# KIF14 – Kinesin-like protein KIF14 in Homo sapiens [Q15058] (entries 1 to 217 of 434)

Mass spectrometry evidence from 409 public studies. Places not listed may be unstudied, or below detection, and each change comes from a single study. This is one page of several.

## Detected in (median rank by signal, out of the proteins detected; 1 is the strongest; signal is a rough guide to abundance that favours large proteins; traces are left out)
LM2 cells	rank 300 of 7400 (1 study)
thyroid	rank 280 of 1900 (1 study)
D283 Med cells	rank 1100 of 9600 (1 study)
lymph node	rank 540 of 2000 (1 study)
A549-hACE2 cells (Homo sapiens with Severe acute respiratory syndrome coronavirus 2)	rank 1000 of 6700 (1 study)
A549-hACE2 cells	rank 1100 of 6700 (1 study)
OCI-Ly1 cells	rank 1300 of 7900 (1 study)
K029A cells	rank 1200 of 6600 (1 study)
trophectoderm-like cells	rank 1400 of 8600 (1 study)
AsPC-1 cells	rank 1200 of 6700 (1 study)
embryoid bodies	rank 1300 of 7200 (1 study)
blastocyst	rank 1200 of 5800 (1 study)
Panc 10.05 cells	rank 1200 of 5500 (1 study)
soleus muscle	rank 1200 of 5800 (1 study)
SNU-423 cells	rank 1300 of 6600 (1 study)
2-cell embryo	rank 1300 of 6100 (1 study)
HaCaT cells (Homo sapiens with Human alphaherpesvirus 1)	rank 1300 of 5800 (1 study)
Hep3B2.1-7 cells	rank 1500 of 6600 (1 study)
BJ-5ta cells	rank 1500 of 6400 (1 study)
NB1 cells	rank 1700 of 8300 (2 studies, 580 to 2800)
BT-20 cells	rank 1700 of 8100 (1 study)
cultured breast cell line	rank 1600 of 6900 (1 study)
SW1990 cells	rank 1600 of 7000 (1 study)
1BR3-hTERT cells	rank 1700 of 7400 (1 study)
JJN-3 cells	rank 1800 of 8400 (1 study)
NALM-6 cells	rank 1800 of 8100 (1 study)
KBM-7 cells	rank 1800 of 7500 (1 study)
Huh7 cells (Homo sapiens with MERS coronavirus)	rank 1900 of 6900 (1 study)
cancer cell lines	rank 1900 of 6900 (2 studies, 1300 to 2400)
BT-549 cells	rank 1900 of 7200 (2 studies, 730 to 3200)
1321N1 cells	rank 2400 of 11000 (1 study)
ovarian clear cell carcinoma cells	rank 1800 of 6100 (1 study)
HBEC3-KT cells	rank 1600 of 4600 (1 study)
osteosarcoma cells	rank 2000 of 7100 (1 study)
HFFF2 cells (Homo sapiens with Human betaherpesvirus 5)	rank 2000 of 6800 (1 study)
urothelial cells	rank 2100 of 7500 (1 study)
giant cell tumor of bone cells	rank 2000 of 7000 (1 study)
MEL202 R625G-DEG cells	rank 2100 of 7900 (1 study)
T-ALL cells	rank 2100 of 7500 (1 study)
VM-Cub-1 cells	rank 1200 of 2400 (1 study)
renal proximal tubular epithelial cells	rank 2200 of 7500 (1 study)
urothelial cells (Homo sapiens with BK polyomavirus)	rank 2200 of 7500 (1 study)
renal proximal tubular epithelial cells (Homo sapiens with BK polyomavirus)	rank 2200 of 7500 (1 study)
WM239A cells	rank 2200 of 7200 (1 study)
SH-SY5Y cells	rank 2400 of 8700 (7 studies, 950 to 4300)
RCC4 cells	rank 2100 of 6300 (1 study)
Huh7 cells (Homo sapiens with SARS coronavirus)	rank 2100 of 6500 (1 study)
foreskin fibroblasts	rank 2300 of 7200 (1 study)
451Lu cells	rank 1700 of 4000 (1 study)
KCNR cells	rank 2500 of 8700 (1 study)
TIG-3 cells	rank 2200 of 6700 (1 study)
MelJuSo cells	rank 2200 of 6700 (1 study)
MD55A3 cells	rank 2400 of 7700 (1 study)
KG-1 cells	rank 2200 of 6000 (1 study)
HFFF-TERT fibroblasts (Homo sapiens with Vaccinia virus)	rank 2300 of 6900 (2 studies, 2200 to 2500)
UT-7 cells	rank 2200 of 5900 (1 study)
U937 cells	rank 2200 of 5800 (5 studies, 890 to 3000)
MM6 cells	rank 2200 of 5900 (1 study)
HEL92.1.7 cells	rank 2200 of 5800 (1 study)
HT-1080 cells	rank 2600 of 8500 (2 studies, 2600 to 2700)
U1 cells (Homo sapiens with Human immunodeficiency virus 1)	rank 2300 of 6400 (1 study)
Flp-In T-REx 293 cells	rank 2600 of 8300 (1 study)
SCaBER cells	rank 2100 of 5400 (1 study)
A375R cells	rank 2200 of 5600 (1 study)
SNU-C5 cells (Homo sapiens with Escherichia coli)	rank 2900 of 9100 (1 study)
SK-N-BE(2) cells (Homo sapiens with Human alphaherpesvirus 3)	rank 2200 of 5600 (1 study)
HFFF-TERT fibroblasts	rank 2500 of 6900 (2 studies, 2300 to 2600)
cerebral organoids	rank 2600 of 7300 (2 studies, 820 to 4400)
OECM-1 cells	rank 2500 of 6700 (1 study)
NT2 cells	rank 2400 of 6100 (2 studies, 560 to 4200)
Huh7 cells (Homo sapiens with Severe acute respiratory syndrome coronavirus 2)	rank 2700 of 7600 (1 study)
HCT116 cells	rank 2700 of 7400 (11 studies, middle half 2200 to 4000)
A-498 cells	rank 2700 of 7400 (1 study)
NCI-H929 cells	rank 2900 of 8500 (1 study)
embryonic stem cells	rank 2800 of 8000 (4 studies, 2200 to 4000)
bone marrow mesenchymal stem cells	rank 2700 of 7100 (1 study)
MDA-MB-231 cells	rank 2400 of 5900 (19 studies, middle half 1800 to 3400)
K562 cells	rank 2500 of 6200 (20 studies, middle half 1800 to 3000)
A375 cells	rank 2500 of 6200 (8 studies, middle half 1800 to 3200)
RPE-1 cells	rank 2200 of 4600 (1 study)
HL-60 cells	rank 2400 of 5700 (3 studies, 1600 to 2800)
SNU-C5 cells	rank 2900 of 8000 (1 study)
osteoblasts	rank 2700 of 7100 (1 study)
THP-1 macrophages (Homo sapiens with Vaccinia virus)	rank 2700 of 7200 (1 study)
luminal progenitor cells	rank 2500 of 5800 (1 study)
Ewing sarcoma cells	rank 2800 of 7300 (1 study)
NCI-H660 cells	rank 3100 of 9500 (1 study)
A673 cells	rank 2500 of 5900 (2 studies, 2000 to 3000)
Mast97 cells	rank 3000 of 8700 (1 study)
OVCAR-8 cells	rank 2700 of 6300 (2 studies, 1400 to 4000)
THP-1 macrophages	rank 2800 of 7100 (1 study)
293T cells (Homo sapiens with Severe acute respiratory syndrome coronavirus 2)	rank 2900 of 7600 (1 study)
HaCaT cells	rank 3100 of 8400 (3 studies, 1200 to 3700)
MIA PaCa-2 cells	rank 2700 of 6100 (7 studies, 1100 to 5300)
HK-2 cells (Homo sapiens with Severe acute respiratory syndrome coronavirus 2)	rank 2300 of 4300 (1 study)
HUVEC-CS cells	rank 2700 of 5900 (1 study)
293T cells	rank 3000 of 7600 (1 study)
SEM cells	rank 3100 of 8100 (1 study)
SKM-1 cells	rank 2700 of 6000 (1 study)
HT-29 cells	rank 3200 of 8300 (4 studies, 1100 to 5100)
U2OS cells	rank 3100 of 7600 (7 studies, 990 to 4900)
HAP1 cells	rank 3000 of 7100 (9 studies, middle half 2400 to 3400)
SCC13 cells	rank 2300 of 4400 (1 study)
skeletal muscle fibers	rank 2000 of 3200 (1 study)
HCCLM3 cells	rank 2800 of 5800 (1 study)
PC-3 cells	rank 3100 of 7600 (3 studies, 760 to 4900)
RKO cells	rank 3100 of 7100 (4 studies, 1000 to 3500)
MDA-MB-468 cells	rank 3000 of 6700 (3 studies, 2600 to 4200)
SK-MEL-28 cells	rank 3800 of 11000 (1 study)
HMy2.C1R cells	rank 3200 of 7700 (1 study)
MAST109 cells	rank 3400 of 8700 (1 study)
low-grade serous ovarian cancer cells	rank 2100 of 3400 (1 study)
SaOS-2 cells	rank 3100 of 7000 (1 study)
HEK293T cells	rank 3100 of 7000 (23 studies, middle half 2500 to 3700)
A549-ACE2 cells	rank 3000 of 6300 (1 study)
Huh7 cells	rank 3200 of 7400 (7 studies, 120 to 5500)
LS180 cells	rank 3900 of 11000 (1 study)
hTERT RPE-1 cells	rank 3300 of 7800 (2 studies, 3000 to 3600)
MEG-01 cells	rank 3200 of 7400 (1 study)
A2780 cells	rank 3300 of 7600 (2 studies, 2900 to 3700)
Flp-In 293 cells	rank 3300 of 7700 (1 study)
MCF7 and T47D cells	rank 3300 of 7400 (1 study)
PANC-1 cells	rank 3200 of 7200 (4 studies, 1100 to 4900)
MCF7 cells	rank 3400 of 7900 (8 studies, middle half 1500 to 3900)
A549-ACE2 cells (Homo sapiens with Severe acute respiratory syndrome coronavirus 2)	rank 3100 of 6300 (1 study)
RC-K8 cells	rank 3500 of 7800 (1 study)
T24 cells	rank 3500 of 7700 (2 studies, 2500 to 4400)
induced pluripotent stem cells	rank 3500 of 7700 (12 studies, middle half 2800 to 4200)
glioblastoma cells	rank 3400 of 7200 (1 study)
gastric cancer cell lines	rank 3500 of 7500 (1 study)
A549 cells (Homo sapiens with Influenza A virus)	rank 3800 of 8800 (2 studies, 1700 to 5800)
SUM159PT cells	rank 3300 of 6800 (2 studies, 3100 to 3500)
lymphoma cell lines	rank 3800 of 9100 (1 study)
T-REx-293 cells	rank 3400 of 7100 (2 studies, 3100 to 3800)
KYSE-270 cells	rank 3800 of 8300 (1 study)
glioma stem cells	rank 3800 of 8500 (2 studies, 3800 to 3900)
Calu-3 cells (Homo sapiens with Severe acute respiratory syndrome coronavirus 2)	rank 3600 of 7400 (2 studies, 2900 to 4200)
SU.86.86 cells	rank 3700 of 7900 (1 study)
fibroblasts (Homo sapiens with Murine respirovirus)	rank 3600 of 7300 (1 study)
AC16 cells	rank 3400 of 6500 (2 studies, 2700 to 4000)
H460 cells	rank 3400 of 6500 (1 study)
HEK293 cells	rank 3600 of 7100 (27 studies, middle half 2700 to 4300)
HMC3 cells	rank 3800 of 8100 (2 studies, 3700 to 3900)
OKF6/TERT1 cells	rank 2700 of 4100 (1 study)
SW480 cells	rank 3800 of 8200 (4 studies, 3500 to 5900)
COR-L24 cells	rank 3900 of 8500 (1 study)
SIG-M5 cells	rank 3200 of 5800 (1 study)
NCI-H1568 cells	rank 3600 of 7200 (1 study)
SK-N-BE(2) cells	rank 3500 of 6600 (2 studies, 2300 to 4600)
cancer-associated fibroblasts	rank 3500 of 6700 (2 studies, 2900 to 4200)
Capan-2 cells	rank 3000 of 4900 (1 study)
MM.1S cells	rank 3600 of 7000 (3 studies, 1300 to 4500)
LS1034 cells	rank 3800 of 7900 (1 study)
A549 cells (Homo sapiens with Severe acute respiratory syndrome coronavirus 2)	rank 3300 of 6000 (2 studies, 3000 to 3700)
JHOC-5 cells	rank 3600 of 6900 (2 studies, 3500 to 3700)
GAMG cells	rank 3700 of 7400 (1 study)
HPAF-II cells	rank 3000 of 4900 (1 study)
ML-2 cells	rank 3300 of 5800 (1 study)
OCI-AML5 cells	rank 3300 of 5900 (1 study)
LX-2 cells	rank 3700 of 7300 (2 studies, 3500 to 4000)
Caco-2 cells (Homo sapiens with Severe acute respiratory syndrome coronavirus 2)	rank 3200 of 5200 (3 studies, 3100 to 4600)
HepG2 cells	rank 3800 of 7200 (7 studies, 3300 to 5700)
fibroblasts	rank 3900 of 7500 (2 studies, 3600 to 4100)
PNT1A cells	rank 3300 of 5300 (1 study)
OCI-AML2 cells	rank 3300 of 5200 (2 studies, 3100 to 3500)
HEK293T cells (Homo sapiens with Severe acute respiratory syndrome coronavirus 2)	rank 3300 of 5200 (1 study)
SW620 cells	rank 3900 of 7300 (2 studies, 3700 to 4100)
A431 cells	rank 4100 of 8000 (2 studies, 4000 to 4200)
HFFF2 cells	rank 3700 of 6700 (1 study)
Jurkat cells	rank 3900 of 7500 (9 studies, middle half 2600 to 4300)
cultured cancer cells	rank 4200 of 8300 (1 study)
prostate cancer cells	rank 4200 of 8400 (2 studies, 4100 to 4200)
22Rv1 cells	rank 3500 of 6000 (3 studies, 1900 to 4200)
A549 cells (Homo sapiens with Human adenovirus C serotype 5)	rank 3400 of 5600 (1 study)
OCI-AML3 cells	rank 3600 of 6000 (1 study)
TT cells	rank 4100 of 8100 (1 study)
MCF10A cells	rank 3900 of 7200 (5 studies, 3300 to 4200)
MDA-MB-231-LM2 cells	rank 3400 of 5600 (1 study)
A549 cells	rank 4000 of 7400 (16 studies, middle half 2800 to 4600)
HLE-B3 cells	rank 3200 of 4600 (1 study)
HEK293 Flp-In cells	rank 4300 of 8400 (1 study)
Mono-Mac-6 cells	rank 3600 of 6000 (1 study)
PLB-985 cells	rank 3600 of 5900 (1 study)
THP-1 cells	rank 3700 of 5900 (4 studies, 2500 to 4800)
SK-MEL-147 cells	rank 4300 of 8000 (1 study)
KG-1a cells	rank 3700 of 6000 (1 study)
DAOY cells	rank 4100 of 7000 (1 study)
A549 cells (Homo sapiens with Simian adenovirus Y25 with Severe acute respiratory syndrome coronavirus 2)	rank 3900 of 6400 (1 study)
PL-21 cells	rank 3700 of 5700 (1 study)
Ishikawa cells	rank 4100 of 6800 (1 study)
Calu-3 cells	rank 4300 of 7400 (1 study)
NCI-H1975 cells	rank 4500 of 7900 (1 study)
Ramos cells	rank 4200 of 6800 (1 study)
VCaP cells	rank 4300 of 7100 (1 study)
LP-1 cells	rank 4600 of 8100 (1 study)
Caco-2 cells	rank 4300 of 7100 (2 studies, 4300 to 4400)
N/TERT-1 keratinocytes	rank 4300 of 6900 (1 study)
OV81.2 cells	rank 4400 of 7200 (1 study)
placenta barrier model	rank 4500 of 7200 (1 study)
KM12SM cells	rank 4300 of 6700 (1 study)
melanoma	rank 4500 of 7300 (1 study)
KM12 cells	rank 4300 of 6700 (1 study)
mesangial cells	rank 4400 of 6800 (1 study)
DU145 cells	rank 4200 of 6200 (2 studies, 4100 to 4300)
BLM cells	rank 4700 of 7700 (1 study)
KM12C cells	rank 4400 of 6800 (1 study)
T47D cells	rank 4500 of 6900 (1 study)
U251 cells	rank 4400 of 6600 (2 studies, 3600 to 5200)
OV231 cells	rank 4600 of 7200 (1 study)
LPS141 cells	rank 4500 of 6600 (1 study)
BE(2)-C cells	rank 4800 of 7400 (1 study)
NCI-H2030 cells	rank 4900 of 7900 (1 study)
iPSC-derived cardiomyocytes	rank 5800 of 11000 (1 study)
PSN1 cells	rank 5300 of 8900 (1 study)
mesenchymal stem cells	rank 4800 of 7500 (1 study)
MFM223 and MDA-MB-231 cells	rank 4700 of 6900 (1 study)
DLD-1 cells	rank 5400 of 9300 (2 studies, 5000 to 5800)